## RHTO_00606 (Aldo-keto reductase), Rhodotorula toruloides

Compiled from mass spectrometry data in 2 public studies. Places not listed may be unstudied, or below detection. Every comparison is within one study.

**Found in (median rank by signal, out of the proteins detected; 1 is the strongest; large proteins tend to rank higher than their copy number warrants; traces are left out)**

- cultured cells	no. 1000 of 3100 (1 study)

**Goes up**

- xylose vs glucose as sole carbon source [Rhodotorula toruloides CBS 14 cells grown in batch bioreactor cultures under nitrogen limitation]: 30x (n=3)

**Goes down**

- adapted strain with 20 mmol/L H2O2 (171 h) vs parental strain without H2O2 (168 h), both in late stationary phase [Rhodotorula toruloides cells grown on xylose in batch bioreactors]: 1.7x (n=3)